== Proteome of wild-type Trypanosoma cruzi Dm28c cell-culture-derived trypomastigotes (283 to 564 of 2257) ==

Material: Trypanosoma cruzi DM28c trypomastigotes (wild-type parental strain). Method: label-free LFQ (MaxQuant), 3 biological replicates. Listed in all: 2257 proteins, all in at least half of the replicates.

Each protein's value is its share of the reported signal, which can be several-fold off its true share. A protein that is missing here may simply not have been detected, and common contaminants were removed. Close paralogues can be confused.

Rank,Gene name,Name,Amount (%)
283,C4B63_42g42,co-chaperone GrpE,0.059
284,C4B63_4g90,ATP-dependent RNA helicase HEL67,0.059
285,C4B63_23g89c,60S acidic ribosomal protein P2,0.059
286,g18480.t1Eukaryotictranslationinitiation,g18480.t1Eukaryotic translation initiation factor 3 subunit A,0.058
287,C4B63_20g153,pyrroline-5-carboxylate synthetase-like protein,0.058
288,C4B63_20g45,conserved hypothetical protein,0.058
289,C4B63_89g62,proteasome regulatory ATPase subunit 3,0.058
290,C4B63_14g155,Leucine-rich repeat-containing protein 74A,0.057
291,C4B63_52g162,conserved hypothetical protein,0.057
292,C4B63_4g508,peptidyl-prolyl cis-trans isomerase,0.057
293,C4B63_2g294,40 kDa cyclophilin,0.057
294,C4B63_90g178c,conserved hypothetical protein,0.057
295,BCY84_03697,FK506-binding protein (FKBP)-type peptidyl-prolyl,0.056
296,C4B63_128g41,ADP-ribosylation factor,0.055
297,C4B63_16g290,mitochondrial RNA binding protein,0.055
298,C4B63_18g171,"ATP synthase, epsilon chain",0.055
299,C4B63_75g49,ribosomal protein L15,0.054
300,BCY84_20436,unspecified product,0.054
301,BCY84_15884,Trichohyalin,0.054
302,BCY84_12950,proteasome alpha 7 subunit,0.053
303,C4B63_41g194,"glucose-6-phosphate isomerase, glycosomal",0.053
304,C4B63_46g82,adenylosuccinate synthetase,0.053
305,BCY84_14138,"Gim5A protein,glycosomal membrane protein",0.053
306,C4B63_5g493,"trans-sialidase, Group V",0.053
307,BCY84_13049,"pretranslocation protein, alpha subunit,SEC61-like",0.053
308,C4B63_137g1,acyl-CoA dehydrogenase,0.052
309,C4B63_8g483,asparagine synthetase a,0.052
310,C4B63_27g3,ribonucleoside-diphosphate reductase small chain,0.052
311,C4B63_44g240,Coiled-coil domain-containing protein 39,0.052
312,C4B63_48g118,aldehyde dehydrogenase,0.052
313,C4B63_25g228,Putative uridine kinase C227.14,0.051
314,C4B63_75g438c,60S ribosomal protein L32,0.051
315,C4B63_252g22,"T-complex protein 1, beta subunit",0.051
316,g5031.t1Putativeretrotransposonhotspot(R,g5031.t1Putative retrotransposon hot spot (RHS) protein,0.051
317,C4B63_20g172,chaperonin alpha subunit,0.051
318,C4B63_86g57,conserved hypothetical protein,0.051
319,BCY84_19220,trans-sialidase,0.05
320,C4B63_30g161,glutamine synthetase,0.05
321,C4B63_20g170,glucosamine-6-phosphate isomerase,0.05
322,C4B63_21g56,nucleoside phosphorylase,0.05
323,C4B63_59g114,conserved hypothetical protein,0.049
324,C4B63_1g39,paraflagellar rod component,0.049
325,g8033.t1CCT-eta,,0.049
326,C4B63_52g158,TPR-repeat-containing chaperone protein DNAJ,0.049
327,C4B63_70g129,"metallo-peptidase, Clan MF, Family M17",0.049
328,C4B63_87g12,"cytochrome c1, heme protein, mitochondrial",0.049
329,BCY84_02099,cAMP specific phosphodiesterase,0.049
330,C4B63_12g17,dynein heavy chain,0.048
331,BCY84_04001,casein kinase,0.048
332,C4B63_4g189,alcohol dehydrogenase,0.048
333,C4B63_16g187,retrotransposon hot spot (RHS) protein,0.048
334,C4B63_7g347,"V-type ATPase, A subunit",0.048
335,C4B63_2g50,RNA-binding protein,0.048
336,C4B63_93g64,amidohydrolase,0.048
337,C4B63_13g1005c,peptidyl-prolyl cis-trans isomerase,0.048
338,C4B63_43g160,conserved hypothetical protein,0.048
339,C4B63_127g52,serine/threonine-protein kinase A(fragment),0.048
340,C4B63_129g40,thiolase protein-like protein,0.048
341,BCY84_16064,surface antigen TASV-A1 (TASV-A1),0.047
342,C4B63_281g5,conserved hypothetical protein,0.047
343,C4B63_149g23,conserved hypothetical protein,0.047
344,C4B63_61g127,histone H2A variant Z,0.047
345,C4B63_38g46,Double RNA binding domain protein 3,0.047
346,C4B63_2g700,conserved hypothetical protein,0.047
347,C4B63_11g29,"2,4-dihydroxyhept-2-ene-1,7-dioic acid aldolase",0.047
348,BCY84_02428,chaperonin/T-complex protein 1 gamma subunit,0.047
349,C4B63_25g299,conserved hypothetical protein,0.047
350,C4B63_21g68,small GTP-binding protein Rab11,0.047
351,BCY84_13951,"aminopeptidase P,metallo-peptidase, Clan MG, Family",0.046
352,C4B63_75g43,conserved hypothetical protein,0.046
353,C4B63_58g38,conserved hypothetical protein,0.046
354,C4B63_16g121,dynein heavy chain,0.046
355,C4B63_26g252,nucleosome assembly protein-like protein,0.046
356,BCY84_14601,"metallo-peptidase, clan MA(E), family",0.046
357,C4B63_63g61,ubiquitin fusion degradation protein,0.046
358,g8926.t1Paraflagellarrodcomponent,g8926.t1Paraflagellar rod component,0.046
359,C4B63_63g16,chaperonin alpha subunit,0.046
360,C4B63_4g475,histone H3 variant V,0.046
361,C4B63_4g99,conserved hypothetical protein,0.046
362,C4B63_234g10,Radial spoke head protein 9 homolog,0.045
363,C4B63_20g219,kinetoplast-associated protein 3,0.045
364,C4B63_354g14,retrotransposon hot spot (RHS) protein,0.045
365,C4B63_97g19,pyruvate dehydrogenase E1 component alpha subunit,0.045
366,C4B63_5g413,mitochondrial RNA-binding protein 2,0.045
367,BCY84_01623,ARM-like helical domain-containing protein,0.045
368,C4B63_54g62,proteasome activator protein pa26,0.045
369,C4B63_3g1104,threonyl-tRNA synthetase,0.045
370,C4B63_62g82,thimet oligopeptidase,0.045
371,BCY84_03116,unspecified product,0.045
372,C4B63_44g146,Vacuolar proton pyrophosphatase 1,0.045
373,C4B63_11g40,urocanate hydratase,0.044
374,C4B63_16g302,3-ketoacyl-CoA thiolase,0.044
375,BCY84_03575,microtubule-associated protein (GB4),0.044
376,C4B63_19g1437c,conserved hypothetical protein,0.044
377,C4B63_4g68,"metallo-peptidase, Clan MG, Family M24",0.044
378,C4B63_4g184,citrate synthase,0.044
379,C4B63_38g167,spermidine synthase,0.044
380,C4B63_2g752,"6-phosphogluconate dehydrogenase, decarboxylating",0.044
381,C4B63_17g96,"Dynein intermediate chain 1, axonemal",0.044
382,C4B63_328g6,endoribonuclease L-PSP (pb5),0.044
383,BCY84_18646,"protein kinase,serine/threonine-protein kinase",0.044
384,C4B63_19g91,Protein LSM14 homolog A-B,0.043
385,C4B63_38g299,inosine-5-monophosphate dehydrogenase,0.043
386,C4B63_13g34,21 kDa cyclophilin,0.043
387,C4B63_48g159,25 kDa translation elongation factor 1-beta,0.043
388,C4B63_13g352,cytosolic nonspecific dipeptidase,0.043
389,C4B63_48g134,clathrin heavy chain,0.043
390,C4B63_19g43,"1,2-Dihydroxy-3-keto-5-methylthiopentene dioxygenase",0.042
391,C4B63_18g179,conserved hypothetical protein,0.042
392,C4B63_8g510,conserved hypothetical protein,0.042
393,BCY84_16031,small GTP-binding protein Rab18,0.042
394,C4B63_175g9,heat shock protein DNAJ,0.042
395,C4B63_295g26,glutamate dehydrogenase,0.042
396,C4B63_35g98,flagellar calcium-binding protein,0.042
397,C4B63_38g86,nascent polypeptide associated complex subunit,0.042
398,C4B63_348g21,ADP-ribosylation factor-like protein 3,0.042
399,C4B63_7g444,retrotransposon hot spot (RHS) protein,0.041
400,C4B63_15g14,oligosaccharyl transferase subunit,0.041
401,C4B63_4g188,"Elongation factor Tu, mitochondrial",0.041
402,C4B63_128g52,conserved hypothetical protein,0.041
403,C4B63_6g2300c,ribosomal protein S26,0.041
404,C4B63_6g537,P27 protein,0.04
405,C4B63_24g287,"trans-sialidase, Group V",0.04
406,BCY84_10194,trans-sialidase,0.04
407,BCY84_02978,GTP-binding protein,0.04
408,C4B63_2g156,protein kinase A catalytic subunit 3,0.04
409,C4B63_44g238,ATP-dependent RNA helicase,0.04
410,C4B63_6g1208c,ribosomal protein S29,0.04
411,C4B63_2g425,"succinyl-coA:3-ketoacid-coenzyme A transferase, mitochondrial precursor",0.04
412,C4B63_16g319,conserved hypothetical protein,0.04
413,C4B63_43g135,proteasome alpha 2 subunit,0.04
414,BCY84_03281,surface protein TolT,0.04
415,C4B63_277g6,glutamamyl carboxypeptidase,0.04
416,C4B63_4g144,protein transport protein SEC13,0.04
417,C4B63_3g1120,conserved hypothetical protein,0.04
418,C4B63_58g117,Cilia- and flagella-associated protein 20,0.039
419,BCY84_13021,unspecified product,0.039
420,C4B63_4g258,prolyl-tRNA synthetase,0.039
421,C4B63_37g419,retrotransposon hot spot (RHS) protein,0.039
422,C4B63_10g490,Hsc70-interacting protein (Hip),0.039
423,C4B63_30g113,surface protease GP63,0.039
424,BCY84_14151,60S ribosomal protein L27A/L29,0.039
425,C4B63_43g126,ATP synthase F1 subunit gamma protein,0.039
426,C4B63_4g86,60S ribosomal protein L17,0.039
427,g7910.t1Putativegalactokinase,g7910.t1Putative galactokinase,0.039
428,C4B63_2g302,proteasome alpha 1 subunit,0.039
429,C4B63_134g54,"trans-sialidase, Group V",0.039
430,C4B63_11g93,mitochondrial RNA binding complex 1 subunit,0.038
431,BCY84_14599,UDP-N-acetylglucosamine pyrophosphorylase,0.038
432,C4B63_26g264,succinate dehydrogenase,0.038
433,C4B63_57g66,short chain 3-hydroxyacyl-CoA dehydrogenase,0.038
434,C4B63_6g588,cyclophilin,0.038
435,C4B63_93g77,Suppressor of G2 allele of SKP1,0.038
436,C4B63_2g39c,dynein-associated protein,0.038
437,C4B63_28g27,clathrin coat assembly protein,0.038
438,C4B63_2g430,heat shock protein,0.038
439,C4B63_25g1482c,conserved hypothetical protein,0.038
440,C4B63_43g129,proteasome subunit alpha type-5,0.038
441,C4B63_20g302,Flagellar attachment zone protein 1,0.038
442,C4B63_25g113,GMP reductase,0.038
443,C4B63_59g115,stress-inducible protein STI1-like(fragment),0.038
444,g11633.t1Uncharacterizedprotein,g11633.t1Uncharacterized protein,0.038
445,C4B63_2g350,Lsm12 protein,0.037
446,C4B63_6g532,Putative trans-acting enoyl reductase MT2525,0.037
447,C4B63_10g459,conserved hypothetical protein,0.037
448,C4B63_114g25,conserved hypothetical protein,0.037
449,C4B63_9g494,cytochrome-b5 reductase,0.037
450,C4B63_19g26,guide RNA-binding protein of 21 kDa,0.037
451,C4B63_24g215,methyltransferase domain containing protein,0.037
452,C4B63_54g11,60S ribosomal protein L30,0.037
453,C4B63_25g312,proteasome alpha 3 subunit,0.037
454,BCY84_14964,26S proteasome regulatory non-ATPase subunit,0.037
455,C4B63_4g433,Calcyphosin-like protein,0.037
456,C4B63_18g141,MORN repeat-containing protein 1,0.037
457,C4B63_21g250,leucine-rich repeat protein,0.036
458,C4B63_43g6,"T-complex protein 1, delta subunit",0.036
459,C4B63_23g105,C-8 sterol isomerase,0.036
460,C4B63_95g22,actin-like protein,0.036
461,BCY84_21487,Nucleolar protein 56 (NOP56),0.036
462,C4B63_51g189,ras-related protein RAB5B,0.035
463,C4B63_10g125,ankyrin,0.035
464,C4B63_14g184,conserved hypothetical protein,0.035
465,BCY84_15604,phosphoprotein phosphatase,0.035
466,C4B63_2g507,zinc-finger protein,0.035
467,C4B63_32g52,Succinate dehydrogenase,0.035
468,C4B63_86g54,Hypoxia up-regulated protein 1,0.035
469,BCY84_10625,iron superoxide dismutase,0.035
470,C4B63_10g492,conserved hypothetical protein,0.035
471,C4B63_41g212,cytochrome oxidase subunit IV,0.035
472,C4B63_4g69,mitogen-activated protein kinase kinase kinase,0.035
473,C4B63_34g309,proteasome regulatory non-ATPase subunit 6,0.035
474,C4B63_12g396,proteasome alpha 7 subunit,0.035
475,C4B63_207g15,prostaglandin F synthase,0.035
476,g15310.t1PutativeNUP-1protein_ToEvaluate,g15310.t1Putative NUP-1 protein_ToEvaluate,0.035
477,BCY84_14678,histone H1,0.035
478,C4B63_14g216,conserved hypothetical protein,0.035
479,C4B63_101g36,inositol-3-phosphate synthase,0.034
480,C4B63_6g571,conserved hypothetical protein,0.034
481,BCY84_00660,unspecified product,0.034
482,BCY84_10619,Calcium ATPase SERCA-like,0.034
483,BCY84_15229,ubiquitin hydrolase CA,0.034
484,BCY84_14597,unspecified product,0.034
485,C4B63_9g263,trypanothione synthetase,0.034
486,C4B63_58g112,mitochondrial processing peptidase alpha subunit,0.034
487,C4B63_20g11,D-isomer specific 2-hydroxyacid dehydrogenase-protein,0.034
488,C4B63_12g232,Lanosterol 14-alpha demethylase,0.034
489,C4B63_47g388c,ribosomal protein L38,0.034
490,C4B63_46g113,"trans-sialidase, Group V",0.034
491,C4B63_48g132,universal minicircle sequence binding protein,0.034
492,C4B63_40g124c,60S ribosomal protein L22,0.034
493,BCY84_14958,tryptophanyl-tRNA synthetase,0.034
494,C4B63_7g212,ruvB-like DNA helicase,0.034
495,C4B63_54g173,conserved hypothetical protein,0.034
496,g5424.t1ATPsynthasedeltachain,"g5424.t1ATP synthase delta chain, chloroplastic",0.034
497,C4B63_91g34,conserved hypothetical protein,0.034
498,C4B63_14g140,"trans-sialidase, Group I",0.034
499,BCY84_10614,inositol phosphosphingolipid phospholipase C-Like,0.034
500,C4B63_21g38,Cilia- and flagella-associated protein 45,0.034
501,C4B63_7g79,aspartyl-tRNA synthetase,0.034
502,BCY84_11430,"proteasome regulatory non-ATPase subunit 5,19S",0.034
503,C4B63_72g97,conserved hypothetical protein,0.034
504,C4B63_348g22,conserved hypothetical protein,0.034
505,C4B63_128g44,major vault protein,0.034
506,C4B63_39g359,conserved hypothetical protein,0.033
507,C4B63_87g15,Golgi/lysosome glycoprotein 1,0.033
508,C4B63_6g392,leucine-rich repeat protein (LRRP),0.033
509,BCY84_15825,proteasome regulatory non-ATPase subunit 2,0.033
510,C4B63_23g102,RAB GDP dissociation inhibitor alpha,0.033
511,C4B63_4g1482c,Outer arm dynein light chain 7,0.033
512,C4B63_23g83,Aminopeptidase M1,0.033
513,C4B63_38g174,conserved hypothetical protein,0.033
514,C4B63_49g192,cysteine peptidase C (CPC),0.033
515,C4B63_2g760,60S ribosomal subunit protein L31,0.033
516,C4B63_40g46,ATP-dependent protease subunit HslV,0.033
517,C4B63_32g1132c,60S ribosomal protein L26,0.033
518,BCY84_15190,fumarate hydratase,0.032
519,C4B63_263g7,ruvB-like DNA helicase,0.032
520,BCY84_20340,adenosine 5-monophosphoramidase,0.032
521,C4B63_16g134,succinate dehydrogenase iron-sulfur subunit,0.032
522,C4B63_20g208,conserved hypothetical protein,0.032
523,C4B63_2g569,conserved hypothetical protein,0.032
524,C4B63_14g24,DnaJ chaperone protein,0.032
525,BCY84_08650,cysteine peptidase,0.032
526,BCY84_18610,fibrillarin,0.032
527,g6644.t1Calpain-likecysteinepeptidase,g6644.t1Calpain-like cysteine peptidase,0.032
528,BCY84_11696,unspecified product,0.032
529,C4B63_429g3,dynamin-1-like protein,0.032
530,BCY84_13641,unspecified product,0.032
531,C4B63_59g550c,conserved hypothetical protein,0.032
532,C4B63_408g15,"trans-sialidase, Group VIII",0.032
533,C4B63_87g29,conserved hypothetical protein,0.032
534,BCY84_18567,unspecified product,0.032
535,C4B63_78g46,peptide methionine sulfoxide reductase,0.032
536,C4B63_79g35,ras-related protein Rab21,0.032
537,BCY84_21458,ribonuclease mar1,0.032
538,BCY84_11989,fatty acyl CoA synthetase 2,0.032
539,C4B63_48g135,proteasome subunit alpha type-1,0.032
540,g14917.t1EndonucleaseLCL3,g14917.t1Endonuclease LCL3,0.031
541,C4B63_10g450,flagellar radial spoke protein-like,0.031
542,C4B63_5g419,MSP (Major sperm protein) domain containing protein,0.031
543,C4B63_78g44,proteasome regulatory non-ATPase subunit,0.031
544,BCY84_18164,unspecified product,0.031
545,C4B63_30g145,"electron-transfer-flavoprotein, alpha polypeptide",0.031
546,C4B63_7g345,transmembrane/endomembrane-like protein,0.031
547,C4B63_8g572,retrotransposon hot spot (RHS) protein,0.031
548,C4B63_31g54,vesicle-associated membrane protein,0.031
549,C4B63_44g118,conserved hypothetical protein,0.031
550,BCY84_14479,NIMA-related kinase,0.031
551,BCY84_15112,unspecified product,0.031
552,C4B63_79g37,methionyl-tRNA synthetase,0.031
553,C4B63_46g140c,ubiquitin-conjugating enzyme,0.031
554,C4B63_98g4,glucose-6-phosphate 1-dehydrogenase,0.031
555,C4B63_23g31,26S protease regulatory subunit,0.031
556,BCY84_14572,unspecified product,0.031
557,C4B63_89g44,proteasome beta-1 subunit,0.031
558,BCY84_21166,unspecified product,0.031
559,C4B63_46g54,Dpy-30 motif containing protein,0.03
560,C4B63_128g42,paraflagellar rod component par4,0.03
561,C4B63_31g181,mitochondrial DNA polymerase beta,0.03
562,C4B63_79g53,hypoxanthine-guanine phosphoribosyltransferase,0.03
563,C4B63_46g106,proteasome regulatory ATPase subunit 2,0.03
564,C4B63_210g35,"3,2-trans-enoyl-CoA isomerase, mitochondrial precursor",0.03